Title: TOP1, DNA topoisomerase 1 in Homo sapiens (entries 1 to 279 of 1117)

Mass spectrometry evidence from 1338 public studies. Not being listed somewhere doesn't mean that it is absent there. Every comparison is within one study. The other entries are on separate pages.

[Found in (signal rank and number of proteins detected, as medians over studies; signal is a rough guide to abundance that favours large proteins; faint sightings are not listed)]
- RC-K8 cells  #34 of 7800 (1 study)
- OCI-Ly1 cells  #53 of 7900 (1 study)
- fibroblasts (Homo sapiens with Human betaherpesvirus 5)  #65 of 6900 (1 study)
- Burkitt lymphoma tumor  #56 of 4900 (1 study)
- NCI-H929 cells  #86 of 8500 (1 study)
- SF188 cells  #49 of 2800 (1 study)
- NCI-H1568 cells  #79 of 7200 (1 study)
- SNU-C5 cells (Homo sapiens with Escherichia coli)  #92 of 9100 (1 study)
- RD cells (Homo sapiens with Enterovirus A71)  #52 of 2600 (1 study)
- SNU-C5 cells  #94 of 8000 (1 study)
- N/TERT-1 keratinocytes  #92 of 6900 (1 study)
- cancer cell lines  #96 of 6900 (2 studies, 87 to 100)
- iPSC-derived neural cells  #110 of 8300 (1 study)
- NALM-6 cells  #110 of 8100 (1 study)
- MCF7 and T47D cells  #120 of 7400 (1 study)
- iPSC-derived neuronal cells  #130 of 7600 (1 study)
- KM12 cells  #110 of 5500 (2 studies, 65 to 150)
- osteosarcoma cells  #120 of 7100 (1 study)
- JJN-3 cells  #140 of 8400 (1 study)
- embryoid bodies  #130 of 7200 (1 study)
- T2 cells  #110 of 4700 (1 study)
- Huh7 cells (Homo sapiens with MERS coronavirus)  #140 of 6900 (1 study)
- GP2d cells  #130 of 6200 (1 study)
- 293T cells (Homo sapiens with Severe acute respiratory syndrome coronavirus 2)  #160 of 7600 (1 study)
- D283 Med cells  #180 of 9600 (1 study)
- Caco-2 cells (Homo sapiens with Severe acute respiratory syndrome coronavirus 2)  #130 of 5100 (4 studies, 120 to 230)
- MEL202 R625G-DEG cells  #170 of 7900 (1 study)
- MOLT-4 cells  #140 of 5600 (2 studies, 130 to 150)
- KM12L4a cells  #150 of 5600 (1 study)
- LS180 cells  #200 of 11000 (1 study)
- BPH1 cells  #78 of 1600 (1 study)
- KMS-34 cells  #140 of 4700 (1 study)
- HLE-B3 cells  #140 of 4600 (1 study)
- HEL92.1.7 cells  #160 of 5800 (1 study)
- gastric cancer cell lines  #180 of 7500 (1 study)
- cervical squamous cell carcinoma cells  #160 of 6300 (1 study)
- ovarian clear cell carcinoma cells  #160 of 6100 (1 study)
- RKO cells  #160 of 5600 (8 studies, middle half 84 to 410)
- KBM-7 cells  #180 of 7500 (1 study)
- PSN1 cells  #200 of 8900 (1 study)
- HaCaT cells (Homo sapiens with Human alphaherpesvirus 1)  #160 of 5800 (1 study)
- THP-1 macrophages (Homo sapiens with Vaccinia virus)  #180 of 7200 (1 study)
- MDA-MB-231-LM2 cells  #160 of 5600 (1 study)
- T-ALL cells  #150 of 4800 (2 studies, 64 to 240)
- 451Lu cells  #140 of 4000 (1 study)
- 1BR3-hTERT cells  #190 of 7400 (1 study)
- SU.86.86 cells  #200 of 7900 (1 study)
- JeKo-1 cells  #170 of 5500 (1 study)
- Hs 578T cells  #170 of 5800 (1 study)
- K029A cells  #180 of 6600 (1 study)
- acute myeloid leukemia cells  #150 of 4300 (1 study)
- giant cell tumor of bone cells  #200 of 7000 (1 study)
- cultured cancer cells  #220 of 8300 (1 study)
- pleura  #180 of 5500 (1 study)
- stem cell-derived cerebral organoids  #180 of 5600 (1 study)
- low-grade serous ovarian cancer cells  #140 of 3400 (1 study)
- urothelial tumoroids  #160 of 3800 (1 study)
- Hep3B2.1-7 cells  #200 of 6600 (1 study)
- Ewing sarcoma xenograft tumors (Homo sapiens with Mus musculus)  #190 of 5600 (1 study)
- mammary xenograft tumor (Homo sapiens with Mus musculus)  #240 of 8100 (1 study)
- SW480 and SW620 cells  #160 of 3700 (1 study)
- LS1034 cells  #240 of 7900 (1 study)
- KYSE-270 cells  #250 of 8300 (1 study)
- ME-1 cells  #210 of 5800 (1 study)
- urothelial tumor cells  #170 of 3700 (1 study)
- MDA-MB-435 cells  #130 of 2000 (1 study)
- Huh7 cells (Homo sapiens with Severe acute respiratory syndrome coronavirus 2)  #220 of 5900 (2 studies, 110 to 330)
- HFFF-TERT fibroblasts (Homo sapiens with Human betaherpesvirus 5)  #240 of 7000 (2 studies, 230 to 250)
- Calu-3 cells  #250 of 7400 (2 studies, 63 to 430)
- cultured breast cell line  #240 of 6900 (1 study)
- LNCaP AI cells  #240 of 6700 (1 study)
- HSC-6 cells  #170 of 3200 (1 study)
- OMM2.3 cells  #170 of 3300 (1 study)
- proximal tubular epithelial cells  #230 of 6400 (1 study)
- SNU-423 cells  #240 of 6600 (1 study)
- WaGa cells (Homo sapiens with Merkel cell polyomavirus)  #190 of 4200 (1 study)
- iPSC-derived cardioids  #200 of 4600 (1 study)
- SET-2 cells  #240 of 5900 (1 study)
- H441 cells  #270 of 7600 (3 studies, 170 to 330)
- HFFF2 cells (Homo sapiens with Human betaherpesvirus 5)  #260 of 6800 (1 study)
- SEM cells  #280 of 8100 (1 study)
- embryonic stem cells  #260 of 7100 (6 studies, 56 to 880)
- HD-MB03 cells  #210 of 4300 (2 studies, 100 to 310)
- Calu-3 cells (Homo sapiens with Severe acute respiratory syndrome coronavirus 2)  #280 of 7400 (4 studies, 100 to 580)
- SD-1 cells  #250 of 5700 (1 study)
- SCC13 cells  #220 of 4400 (1 study)
- astrocytes (Homo sapiens with Human immunodeficiency virus 1 with Severe acute respiratory syndrome coronavirus 2)  #240 of 5600 (1 study)
- HCT116 cells  #240 of 5400 (32 studies, middle half 170 to 430)
- RS4;11 cells  #250 of 5800 (1 study)
- HPB-ALL cells  #190 of 3200 (1 study)
- UT-7 cells  #260 of 5900 (1 study)
- fibroblasts (Homo sapiens with human cytomegalovirus)  #280 of 6600 (1 study)
- Huh7 cells (Homo sapiens with SARS coronavirus)  #280 of 6500 (1 study)
- KCNR cells  #320 of 8700 (1 study)
- renal proximal tubular epithelial cells  #300 of 7500 (1 study)
- tumor pericytes  #260 of 5600 (1 study)
- RD cells  #310 of 7700 (2 studies, 180 to 440)
- HK-2 cells (Homo sapiens with Severe acute respiratory syndrome coronavirus 2)  #240 of 4300 (1 study)
- renal proximal tubular epithelial cells (Homo sapiens with BK polyomavirus)  #310 of 7500 (1 study)
- iPSC-derived cardiac cells  #300 of 6800 (1 study)
- SIG-M5 cells  #280 of 5800 (1 study)
- 293T cells  #270 of 5400 (2 studies, 150 to 390)
- SW480 cells  #300 of 6700 (8 studies, middle half 170 to 430)
- SiHa cells (Homo sapiens with Human papillomavirus type 16)  #230 of 3900 (1 study)
- PC-3 and PC-3M cells  #190 of 2600 (1 study)
- P12-ICHIKAWA cells  #220 of 3300 (1 study)
- TIG-3 cells  #310 of 6700 (1 study)
- iPSC-derived retinal pigment epithelium  #330 of 7600 (1 study)
- Ramos cells  #260 of 4500 (5 studies, 200 to 750)
- LNCaP-abl cells  #170 of 1900 (1 study)
- PL-21 cells  #290 of 5700 (1 study)
- C-28/I2 cells  #240 of 3800 (1 study)
- MM6 cells  #300 of 5900 (1 study)
- dermal microvascular endothelial cells  #320 of 6700 (2 studies, 300 to 350)
- NCI-H660 cells  #380 of 9500 (1 study)
- SK-N-SH cells (Homo sapiens with Severe acute respiratory syndrome coronavirus 2)  #270 of 4600 (1 study)
- kidney tubular epithelial cells  #380 of 9200 (1 study)
- KG-1 cells  #310 of 6000 (1 study)
- HEL cells  #300 of 5500 (1 study)
- Mono-Mac-6 cells  #320 of 6000 (1 study)
- SK-N-BE(2) cells (Homo sapiens with Human alphaherpesvirus 3)  #310 of 5600 (1 study)
- pluripotent stem cells  #310 of 5600 (1 study)
- AC16 cells (Homo sapiens with Severe acute respiratory syndrome coronavirus 2)  #270 of 4400 (1 study)
- HT-29 cells  #350 of 7100 (6 studies, 140 to 800)
- H1299 cells  #360 of 7300 (3 studies, 210 to 3000)
- EBC-1 cells  #350 of 7100 (1 study)
- urothelial cells (Homo sapiens with BK polyomavirus)  #370 of 7500 (1 study)
- CCRF-CEM cells  #260 of 3600 (1 study)
- PeTa cells  #260 of 3700 (1 study)
- Kasumi-1 cells  #290 of 4500 (3 studies, 260 to 1100)
- PLB-985 cells  #330 of 5900 (1 study)
- OCI-AML2 cells  #310 of 5200 (2 studies, 310 to 320)
- urothelial cells  #370 of 7500 (1 study)
- PEER cells  #250 of 3400 (1 study)
- ML-2 cells  #330 of 5800 (1 study)
- bone marrow plasma cells  #310 of 4900 (2 studies, 190 to 420)
- HFFF-TERT fibroblasts (Homo sapiens with Vaccinia virus)  #370 of 6900 (2 studies, 360 to 370)
- CHP-212 cells  #190 of 1900 (1 study)
- C1R cells  #210 of 2200 (1 study)
- astrocytes (Homo sapiens with Severe acute respiratory syndrome coronavirus 2)  #330 of 5600 (1 study)
- fibroblasts (Homo sapiens with Murine respirovirus)  #380 of 7300 (1 study)
- HPAF-II cells  #280 of 3800 (2 studies, 160 to 400)
- A549 cells (Homo sapiens with Simian adenovirus Y25 with Severe acute respiratory syndrome coronavirus 2)  #360 of 6400 (1 study)
- HFFF-TERT fibroblasts  #380 of 6900 (2 studies, 360 to 400)
- LM2 cells  #400 of 7400 (1 study)
- KG-1a cells  #360 of 6000 (1 study)
- HMC3 cells  #420 of 8100 (2 studies, 260 to 570)
- midbrain organoids  #370 of 6300 (1 study)
- MCF7 cells  #300 of 4000 (37 studies, middle half 190 to 560)
- NB4 cells  #330 of 4900 (2 studies, 270 to 400)
- WM239A cells  #400 of 7200 (1 study)
- CHME3 cells  #290 of 3800 (1 study)
- Flp-In T-REx 293 cells  #440 of 8300 (1 study)
- iPSC-derived astrocytes (Homo sapiens with JC polyomavirus)  #420 of 7600 (1 study)
- prostate cancer cells  #330 of 4500 (4 studies, 140 to 470)
- diffuse intrinsic pontine glioma cells  #250 of 2600 (1 study)
- MRC-5 cells (Homo sapiens with Simian adenovirus Y25 with Severe acute respiratory syndrome coronavirus 2)  #380 of 5900 (1 study)
- OCI-AML5 cells  #380 of 5900 (1 study)
- HAP1 cells  #410 of 7000 (12 studies, middle half 260 to 590)
- CuFi-5 cells  #300 of 3700 (1 study)
- A673 cells  #380 of 5900 (2 studies, 180 to 580)
- colon cancer cells  #390 of 6100 (1 study)
- Ishikawa cells  #360 of 5400 (2 studies, 190 to 540)
- HL-60 cells  #340 of 4600 (6 studies, 210 to 1300)
- MD55A3 cells  #440 of 7700 (1 study)
- 1321N1 cells  #520 of 11000 (1 study)
- A549 cells (Homo sapiens with Human adenovirus C serotype 5)  #380 of 5600 (1 study)
- hTERT RPE-1 cells  #430 of 7100 (3 studies, 240 to 620)
- A375R cells  #380 of 5600 (1 study)
- pericytes  #410 of 6500 (1 study)
- AMO-1 cells  #320 of 3900 (2 studies, 73 to 580)
- glioblastoma stem cells  #280 of 2900 (2 studies, 200 to 360)
- SW1463 cells  #480 of 8600 (1 study)
- MDA-MB-468 cells  #410 of 6200 (4 studies, 280 to 1500)
- MOLT-16 cells  #310 of 3400 (1 study)
- T-REx-293 cells  #450 of 7100 (2 studies, 350 to 540)
- A375 cells  #400 of 5600 (16 studies, middle half 310 to 600)
- SUM159PT cells  #400 of 5600 (6 studies, 190 to 650)
- LUHMES cells  #370 of 4700 (2 studies, 210 to 530)
- OE33 cells  #370 of 4600 (2 studies, 290 to 440)
- SKM-1 cells  #420 of 6000 (1 study)
- low-grade serous ovarian carcinoma cell lines  #400 of 5500 (1 study)
- AGS cells  #400 of 5300 (3 studies, 330 to 690)
- thymus  #300 of 3100 (1 study)
- A549-ACE2 cells  #410 of 5700 (3 studies, 310 to 1100)
- MIA PaCa-2 cells  #400 of 5200 (10 studies, middle half 240 to 530)
- U937 cells  #400 of 5400 (6 studies, 110 to 690)
- ES-2 cells  #380 of 4800 (1 study)
- THP-1 cells (Homo sapiens with Semliki Forest virus)  #390 of 4900 (1 study)
- SKOV3-IP1 cells  #440 of 6300 (1 study)
- neuroblastoma cells  #290 of 2700 (2 studies, 260 to 320)
- OCI-AML3 cells  #370 of 4300 (3 studies, 310 to 750)
- NB1 cells  #510 of 8300 (2 studies, 270 to 740)
- trophectoderm-like cells  #520 of 8600 (1 study)
- glioma stem cells  #470 of 7000 (3 studies, 310 to 490)
- H460 cells  #390 of 4800 (2 studies, 280 to 500)
- AML blasts  #430 of 5800 (2 studies)
- CD34+ hematopoietic stem/progenitor cells  #470 of 7000 (1 study)
- peripheral blood leukemia cells  #420 of 5600 (3 studies, 410 to 440)
- A549-ACE2 cells (Homo sapiens with Severe acute respiratory syndrome coronavirus 2)  #420 of 5700 (3 studies, 370 to 1200)
- hCMEC/D3 cells  #420 of 5500 (2 studies, 280 to 550)
- breast cell lines  #270 of 2300 (1 study)
- Panc 10.05 cells  #420 of 5500 (1 study)
- WPMY-1 cells  #310 of 3100 (1 study)
- MAST109 cells  #530 of 8700 (1 study)
- HUVEC-CS cells  #440 of 5900 (1 study)
- peripheral blood AML blasts  #430 of 5500 (1 study)
- neural progenitor cells  #470 of 6500 (4 studies, 200 to 640)
- Huh7 cells  #470 of 6500 (14 studies, middle half 340 to 640)
- PC-3 cells  #460 of 6400 (9 studies, middle half 290 to 480)
- A549-hACE2 cells (Homo sapiens with Severe acute respiratory syndrome coronavirus 2)  #470 of 6700 (1 study)
- CD4+CCR6+ T cells  #410 of 5000 (1 study)
- RH36 cells  #380 of 4300 (1 study)
- HepG2 cells  #450 of 5800 (21 studies, middle half 400 to 640)
- RPMI-8226 cells  #410 of 4900 (3 studies, 110 to 460)
- A549-hACE2 cells  #480 of 6700 (1 study)
- cortical plate  #300 of 2600 (1 study)
- SUP-T1 cells  #310 of 2700 (2 studies, 210 to 410)
- EOL-1 cells  #460 of 5900 (1 study)
- Caco-2 cells  #420 of 4900 (6 studies, 130 to 1200)
- pericytes (Homo sapiens with Human immunodeficiency virus 1 with Severe acute respiratory syndrome coronavirus 2)  #490 of 6500 (1 study)
- THP-1 macrophages  #420 of 4800 (8 studies, middle half 300 to 540)
- iPSC-derived midbrain progenitor cells  #490 of 6700 (1 study)
- EA.hy926 cells  #540 of 7900 (2 studies, 420 to 660)
- lymphoblastoid cells  #370 of 3600 (2 studies, 320 to 420)
- lymphoma cell lines  #590 of 9100 (1 study)
- HEK293T cells (Homo sapiens with Severe acute respiratory syndrome coronavirus 2)  #450 of 5200 (1 study)
- TT cells  #560 of 8100 (1 study)
- HEK293 cells  #460 of 5500 (51 studies, middle half 370 to 610)
- BLM cells  #550 of 7700 (1 study)
- pancreatic cancer cells  #490 of 6300 (3 studies, 140 to 970)
- AML cells  #480 of 5800 (4 studies, 320 to 3100)
- telencephalic organoids  #480 of 5900 (1 study)
- pericytes (Homo sapiens with Severe acute respiratory syndrome coronavirus 2)  #500 of 6500 (1 study)
- induced pluripotent stem cells  #520 of 7000 (20 studies, middle half 350 to 680)
- valve interstitial cells  #550 of 7600 (1 study)
- OCI cells  #340 of 2900 (1 study)
- cortical organoids  #440 of 4900 (4 studies, 370 to 680)
- SK-N-BE(2) cells  #510 of 6600 (2 studies, 280 to 740)
- Jurkat cells  #480 of 5600 (19 studies, middle half 330 to 640)
- MDA-MB-231 cells  #410 of 4200 (37 studies, middle half 260 to 750)
- bone marrow mesenchymal stem cells  #470 of 5500 (2 studies, 210 to 740)
- LOUCY cells  #390 of 3600 (1 study)
- OPM-2 cells  #580 of 8100 (1 study)
- HMy2.C1R cells  #560 of 7700 (1 study)
- 2102Ep cells  #360 of 3200 (1 study)
- HEK293T cells  #460 of 5100 (48 studies, middle half 310 to 750)
- HSB-2 cells  #380 of 3300 (1 study)
- SK-MEL-28 cells  #540 of 7000 (2 studies, 440 to 650)
- MV4-11 cells  #520 of 6300 (6 studies, 210 to 770)
- embryo  #220 of 1200 (1 study)
- OV231 cells  #560 of 7200 (1 study)
- prostate tumor orthograft (Homo sapiens with Mus musculus)  #360 of 3000 (1 study)
- KARPAS-45 cells  #380 of 3400 (1 study)
- medulloblastoma tumor  #610 of 8300 (1 study)
- OKF6/TERT1 cells  #430 of 4100 (1 study)
- A549 cells  #530 of 6200 (31 studies, middle half 410 to 910)
- A549 cells (Homo sapiens with Influenza A virus)  #570 of 7100 (4 studies, 180 to 900)
- RMG-1 cells  #340 of 2500 (1 study)
- brainstem organoids  #370 of 3000 (1 study)
- liver sinusoidal endothelial cells  #560 of 6800 (1 study)
- THP-1 cells  #450 of 4400 (19 studies, middle half 340 to 530)
- SK-MEL-147 cells  #610 of 8000 (1 study)
- CD8+ CAR-T cells  #540 of 6400 (1 study)
- U-87 MG cells  #490 of 5200 (4 studies, 280 to 920)
- OVCAR-3 cells  #640 of 8700 (2 studies, 610 to 660)
- U1 cells (Homo sapiens with Human immunodeficiency virus 1)  #550 of 6400 (1 study)
- CD34+ bone marrow cells  #440 of 4100 (1 study)
- T24 cells  #520 of 5700 (3 studies, 170 to 570)
- 143B cells  #470 of 4500 (1 study)
- HFFF-TERT fibroblasts (Homo sapiens with human cytomegalovirus)  #530 of 5800 (1 study)
- luminal progenitor cells  #530 of 5800 (1 study)
- cerebral organoids  #530 of 5700 (8 studies, middle half 400 to 640)
- induced neurons  #540 of 5900 (5 studies, 430 to 1800)
- SeAx cells  #410 of 3500 (1 study)
- PEO1 cells  #560 of 6300 (1 study)
- SW1990 cells  #590 of 7000 (1 study)
- lentoid bodies  #660 of 8700 (1 study)
- OVCAR-8 cells  #560 of 6000 (3 studies, 420 to 1000)